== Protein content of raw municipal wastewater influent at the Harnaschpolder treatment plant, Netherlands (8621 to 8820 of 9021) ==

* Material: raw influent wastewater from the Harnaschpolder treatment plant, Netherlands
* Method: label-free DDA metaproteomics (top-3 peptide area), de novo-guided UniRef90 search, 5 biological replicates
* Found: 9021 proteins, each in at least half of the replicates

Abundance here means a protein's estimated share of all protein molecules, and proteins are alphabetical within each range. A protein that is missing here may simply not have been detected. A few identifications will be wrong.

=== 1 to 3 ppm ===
gene_or_accession,protein_name,matched_species
A0A143G2K0,Carbapenem-associated resistance protein,
A0A143YR43,Large ribosomal subunit protein bL25,
A0A1C5MKS7,L-fucose isomerase,
A0A1H2RVK7,Carbohydrate ABC transporter substrate-binding protein CUT1 family,
A0A1H4VGZ2,Ketol-acid reductoisomerase (NADP(+)),
A0A1H7IWV6,3-hydroxybutyryl-CoA dehydrogenase,
A0A1I6YEB3,Flagellin,
A0A1Y3VC20,Large ribosomal subunit protein uL11,
A0A258P4K0,Branched chain amino acid ABC transporter substrate-binding protein,
A0A2E7L579,Chaperonin GroEL,
A0A2J8B986,Phosphoenolpyruvate carboxykinase (ATP),
A0A2N6FFL9,Chaperonin GroEL,
A0A2R3N2L0,Small ribosomal subunit protein uS8,
A0A2R7QG06,Oligopeptide ABC transporter substrate-binding protein OppA,
A0A2U1C883,Nitrate reductase alpha subunit,
A0A318A162,Aconitate hydratase B,
A0A351TSY6,Phosphoenolpyruvate carboxykinase (ATP),
A0A353R619,Molecular chaperone DnaK,
A0A359MVN6,Large ribosomal subunit protein uL5,
A0A366MQC4,Large ribosomal subunit protein uL2,
A0A3D1KGY2,60 kDa chaperonin,
A0A3D2ECZ8,Flagellin,
A0A3M8GGH8,Malate dehydrogenase,
A0A3S0AYU3,Chaperonin GroEL,
A0A447LNB4,Pyruvate kinase,
A0A522SHH7,Polyribonucleotide nucleotidyltransferase,
A0A564UTC1,Phosphoenolpyruvate carboxykinase,
A0A6S6XFH8,Elongation factor Tu,
A0A7S5C4Z7,IGH c3579_heavy_IGHV4-59B_IGHD6-13_IGHJ4,Homo sapiens
A0A7W5GVZ8,Type IV pilus assembly protein PilA,
A0A7X5D0D4,Enolase,
A0A7X8HW95,Elongation factor G,
A0A7Y6E214,Type I glyceraldehyde-3-phosphate dehydrogenase,
A0A8J7QVX0,Acyl-CoA carboxylase subunit beta,
A0A928FNT4,Small ribosomal subunit protein uS3,
A0A940CLX4,Elongation factor Tu,
A0A940T6Z3,Xylose isomerase,
A0A941ZFW4,Aconitate hydratase B,
A0A9D5Q329,Formate--tetrahydrofolate ligase,
A0A9D9WGK0,Chaperonin GroEL,
AcdelDRAFT_3977,Alkyl hydroperoxide reductase F subunit,Acidovorax delafieldii
acs,Acetyl-coenzyme A synthetase,Ramlibacter henchirensis
adhE_1,Aldehyde-alcohol dehydrogenase,Blautia wexlerae
adhE_4,Aldehyde-alcohol dehydrogenase,Blautia wexlerae
ahpC,Alkyl hydroperoxide reductase C,Ralstonia insidiosa
ALO79_01374,GMP synthase [glutamine-hydrolyzing],Pseudomonas syringae
Arnit_0766,malate dehydrogenase (quinone),Arcobacter nitrofigilis
ASPZODRAFT_128378,Elongation factor Tu,Penicilliopsis zonata
ATP5F1B,ATP synthase subunit beta,Gorilla gorilla
atpA,ATP synthase subunit alpha,Roseburia hominis
atpG,ATP synthase gamma chain,Comamonas flocculans
B0174_02565,O-acetylhomoserine aminocarboxypropyltransferase,Arcobacter caeni
BA195_09560,Isocitrate dehydrogenase,Tenacibaculum soleae
BEN51_01650,Pyruvate:ferredoxin oxidoreductase,Clostridium isatidis
CAL30_06715,Elongation factor Tu,Megasphaera hutchinsoni
CEW83_19225,Cytochrome c1,Parazoarcus communis
CJ669_01460,succinate dehydrogenase,Aliarcobacter cryaerophilus
CJ671_01245,Flagellar motor protein MotB,Aliarcobacter cryaerophilus
CJF24_02875,Oligopeptide ABC transporter substrate-binding protein OppA,Aeromonas veronii
Clopa_4744,Cold shock protein,Clostridium pasteurianum
CP,Ceruloplasmin,Homo sapiens
E7Z59_03405,Fumarate reductase/succinate dehydrogenase flavoprotein subunit,Robertkochia marina
F3K02_02610,Porin,Hydrogenophaga aromaticivorans
F994_01963,PBP domain-containing protein,Acinetobacter bohemicus
fba,Fructose-1 6-bisphosphate aldolase class II,Bacteroides graminisolvens
FN976_07585,Branched-chain amino acid ABC transporter substrate-binding protein,Caenimonas sedimenti
FRC54_10760,Acetyl-CoA acetyltransferase,Candidatus Weimeria bifida
fusA,Elongation factor G,Malaciobacter marinus
G2HV72,GMP synthase [glutamine-hydrolyzing],
G3I71_46470,Elongation factor Tu,Streptomyces sp. SID12501
gdhA,Glutamate dehydrogenase,Segatella buccae
gdhA_1,Glutamate dehydrogenase,Acinetobacter johnsonii
groEL,Chaperonin GroEL,Paraburkholderia tropica
groES,Co-chaperonin GroES,Rhodoferax koreensis
guaB,Inosine-5'-monophosphate dehydrogenase,Roseburia faecis
gutB,(R R)-butanediol dehydrogenase,Acinetobacter johnsonii
GY3,Glycinin G3,Glycine max
H0PTH1,Citrate synthase,
HMPREF1168_03549,Solute-binding protein family 5 domain-containing protein,Aeromonas veronii
HNP38_001766,Outer membrane protein OmpA-like peptidoglycan-associated protein/opacity protein-like surface antigen,Chryseobacterium defluvii
ilvC,Ketol-acid reductoisomerase (NADP(+)),Flavobacterium micromati
ilvD,Dihydroxy-acid dehydratase,Hallella multisaccharivorax
infB,Translation initiation factor IF-2,Arcobacter sp. AZ-2023
IP97_02235,Outer membrane protein,Flavobacterium cheniae
ISALK_07085,Acetyl-CoA acetyltransferase,Isachenkonia alkalipeptolytica
JEQ12_002809,SWI/SNF-related matrix-associated actin-dependent regulator of chromatin subfamily E member 1,Ovis aries
LOC101512722,Albumin-2-like,Cicer arietinum
M622_08465,ABC transporter substrate-binding protein,Thauera terpenica
M72_28851,BIG2 domain-containing protein,Roseburia faecis
nosZ,Nitrous oxide reductase,Aliarcobacter trophiarum
pckA,Phosphoenolpyruvate carboxykinase (ATP),Prevotella corporis
ppdK,Pyruvate phosphate dikinase,Pusillibacter faecalis
ppdK,Pyruvate phosphate dikinase,Candidatus Parabacteroides intestinigallinarum
PTGDS,Prostaglandin-H2 D-isomerase,Bison bison
purL,Phosphoribosylformylglycinamidine synthase,Phocaeicola dorei
purL,Phosphoribosylformylglycinamidine synthase,Acinetobacter gerneri
Q84UI1,Allergen Len c 1.0101,Lens culinaris
R5EAV6,Large ribosomal subunit protein uL5,
R5K7L3,Large ribosomal subunit protein bL12,
R5X0D0,Large ribosomal subunit protein uL11,
R6YFY3,Putative outer membrane protein,
R7J3F0,Electron transfer flavoprotein alpha/beta-subunit N-terminal domain-containing protein,
R7JPN0,Putative outer membrane protein probably involved in nutrient binding,
RMQ68_09015,Porin,Arcobacter sp. AZ-2023
rplA,Large ribosomal subunit protein uL1,Kordia algicida
rplB,Large ribosomal subunit protein uL2,Domibacillus aminovorans
rplK,Large ribosomal subunit protein uL11,Alistipes shahii
rplP,Large ribosomal subunit protein uL16,Oxalobacter paraformigenes
rplQ,Large ribosomal subunit protein bL17,Tibeticola sediminis
rplU,Large ribosomal subunit protein bL21,Thiopseudomonas denitrificans
rpmE,Large ribosomal subunit protein bL31,Aliarcobacter butzleri
rpoA,DNA-directed RNA polymerase subunit alpha,Flavobacterium psychrophilum
rpoA_1,DNA-directed RNA polymerase subunit alpha,Blautia obeum
rpoB,DNA-directed RNA polymerase subunit beta,Oceanobacillus iheyensis
rpsA,30S ribosomal protein S1,Segatella buccae
rpsC,Small ribosomal subunit protein uS3,Ruminococcus bovis
rpsM,Small ribosomal subunit protein uS13,Aliarcobacter cryaerophilus
SPRR2E,Small proline-rich protein 2E,Homo sapiens
Tpal_529,DNA-binding protein HU,Trichococcus palustris
tuf,Elongation factor Tu,Neobacillus bataviensis
UniRef100_UPI0004E0CD0B,phosphopyruvate hydratase,
UniRef100_UPI000F66FE10,NADP-dependent isocitrate dehydrogenase,
UniRef100_UPI0013DE4313,major outer membrane protein,
UniRef100_UPI002589F5C2,flagellin,
UniRef100_UPI00258F07DE,glutamine-hydrolyzing GMP synthase,
UniRef100_UPI0029AAD9DE,flagellin,
UniRef100_UPI002A7539C9,glutamine-hydrolyzing GMP synthase,
UniRef90_UPI00036DEEBC,2 3 4 5-tetrahydropyridine-2 6-dicarboxylate N-succinyltransferase,
UniRef90_UPI0004249371,outer membrane beta-barrel protein,
UniRef90_UPI000A449F06,SDR family NAD(P)-dependent oxidoreductase,
UniRef90_UPI000AB937DC,catalase,
UniRef90_UPI000B7DA430,phosphoenolpyruvate synthase,
UniRef90_UPI000BC336AA,cell surface protein,
UniRef90_UPI000C326AC9,phosphate ABC transporter substrate-binding protein PstS,
UniRef90_UPI000E0B3094,bifunctional aconitate hydratase 2/2-methylisocitrate dehydratase,
UniRef90_UPI000FD71A52,flagellin,
UniRef90_UPI0011A601AF,DNA-directed RNA polymerase subunit beta',
UniRef90_UPI0013DE4313,major outer membrane protein,
UniRef90_UPI001556AB0F,phosphopyruvate hydratase,
UniRef90_UPI0015D14676,zinc-binding dehydrogenase,
UniRef90_UPI00167C0BB9,DNA-directed RNA polymerase subunit beta',
UniRef90_UPI001906FDB6,phosphopyruvate hydratase,
UniRef90_UPI001C09121B,Phasin,
UniRef90_UPI001C10CF46,ABC transporter substrate-binding protein,
UniRef90_UPI001C3927BA,PL29 family lyase N-terminal domain-containing protein,
UniRef90_UPI001CB31D6D,elongation factor Tu,
UniRef90_UPI001F31F2B4,phosphopyruvate hydratase,
UniRef90_UPI001FEB1AFF,phosphoenolpyruvate carboxykinase (ATP),
UniRef90_UPI002091A751,phosphoglycerate kinase,
UniRef90_UPI0021B4FB0A,flagellin,
UniRef90_UPI0021BFC87F,porin,
UniRef90_UPI0023D11718,dihydrodipicolinate synthase family protein,
UniRef90_UPI0023E7AF30,histone H2B type 2-K1 isoform X2,
UniRef90_UPI00241F4DA3,S-layer homology domain-containing protein,
UniRef90_UPI002493A990,outer membrane protein Omp38,
UniRef90_UPI002589F5C2,flagellin,
UniRef90_UPI0025F767D8,ferritin,
UniRef90_UPI002611C9BE,acyl-CoA dehydrogenase C-terminal domain-containing protein,
UniRef90_UPI00262760C1,DNA-directed RNA polymerase subunit beta,
UniRef90_UPI0026EFEA57,alkyl hydroperoxide reductase subunit F,
UniRef90_UPI00271E371E,pilin,
UniRef90_UPI0027D24F1C,alpha-amylase family glycosyl hydrolase,
UniRef90_UPI00286DD646,carbohydrate porin,
UniRef90_UPI0028E82E4D,OmpA family protein,
UniRef90_UPI00298226AA,phosphoglycerate kinase,
UniRef90_UPI002982B579,phasin family protein,
UniRef90_UPI0029AAD9DE,flagellin,
UniRef90_UPI002D80B66B,fucose isomerase,

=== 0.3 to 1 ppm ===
gene_or_accession,name,matched_species
A0A0E2GMG9,Outer membrane protein assembly factor BamA,
A0A1C6HHU3,sn-glycerol-3-phosphate import ATP-binding protein UgpC,
A0A1F2ZIY2,Aspartate--tRNA ligase,
A0A1H4VJA2,Malate dehydrogenase,
A0A1Z8L6W3,Methylmalonyl-CoA carboxyltransferase,
A0A2G6R5R6,Sulfite dehydrogenase,
A0A3A6NZ79,S-adenosylmethionine synthase,
A0A3D2KF51,Chaperonin GroEL,
A0A3D5PA38,ABC transporter substrate-binding protein,
A0A3M2V5M2,Small ribosomal subunit protein uS3,
A0A522ZZH7,D-ribose ABC transporter substrate-binding protein,
A0A927VM47,Elongation factor Tu,
Alide2_0764,Porin Gram-negative type,Alicycliphilus denitrificans
C8N44_13235,homoserine dehydrogenase,Allosediminivita pacifica
dnaK_3,Chaperone protein DnaK,Elizabethkingia anophelis
fusA,Elongation factor G,Uruburuella suis
ilvC,Ketol-acid reductoisomerase (NADP(+)),Aliarcobacter cryaerophilus
mggB,Mannosylglucosyl-3-phosphoglycerate phosphatase,Faecalibacterium prausnitzii
pykF,Pyruvate kinase,Aeromonas veronii
RJG58_03725,Major outer membrane protein,Arcobacter sp. AZ-2023
sucD3,Succinate--CoA ligase,Variovorax paradoxus
UniRef100_UPI0021B2EC91,major outer membrane protein,
UniRef90_UPI0004A6EAC4,transketolase,
UniRef90_UPI000A2701E3,class II fructose-1 6-bisphosphate aldolase,
UniRef90_UPI000DEFBA7F,NADP-specific glutamate dehydrogenase,
UniRef90_UPI000EAC3E27,porin,
UniRef90_UPI0020B6B521,methylmalonyl-CoA mutase,
UniRef90_UPI0021B2EC91,major outer membrane protein,
UniRef90_UPI00241E8C45,substrate-binding domain-containing protein,
UniRef90_UPI002D1ECA69,2 3 4 5-tetrahydropyridine-2 6-dicarboxylate N-succinyltransferase,
UniRef90_UPI002D766360,glutelin type-B 2-like,
UniRef90_UPI003016A0BF,50S ribosomal protein L9,